## rplE – Large ribosomal subunit protein uL5 in Zymomonas mobilis [Q5NQ53]

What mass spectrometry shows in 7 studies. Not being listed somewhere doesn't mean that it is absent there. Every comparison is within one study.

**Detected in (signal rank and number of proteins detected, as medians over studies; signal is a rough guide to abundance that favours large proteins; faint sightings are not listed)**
- cultured cells — #48 of 1500 (7 studies, 34 to 240)

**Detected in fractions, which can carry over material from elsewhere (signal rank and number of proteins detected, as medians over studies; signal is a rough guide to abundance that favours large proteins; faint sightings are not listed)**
- cultured cells, culture medium — #59 of 1200 (1 study)

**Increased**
- 50% hydrolysate vs minimal medium, in Zymomonas mobilis ZM4 cultures grown anaerobically: 1.6× (n=3)

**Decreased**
- cellobiose-adapted growth vs glucose growth, in cell pellets of Zymomonas mobilis ZM4 expressing Caulobacter crescentus glycosyl hydrolase GH3: 2.1× (n=3)
- sucrose-adapted growth vs glucose growth, in cell pellets of Zymomonas mobilis ZM4 expressing Caulobacter crescentus glycosyl hydrolase GH3: 1.6× (n=3)
- cellobiose-adapted growth vs glucose growth, in extracellular fraction (culture supernatant) of Zymomonas mobilis ZM4 expressing Caulobacter crescentus glycosyl hydrolase GH3: 2.6× (n=3)
- aerobic vs anaerobic growth, rich medium, stationary phase, in Zymomonas mobilis ZM4 cells grown in rich medium with glucose: 1.7× (n=3)
- minimal vs rich medium, anaerobic, stationary phase, in Zymomonas mobilis ZM4 cells grown in minimal medium with glucose vs Zymomonas mobilis ZM4 cells grown in rich medium with glucose: 1.7× (n=3)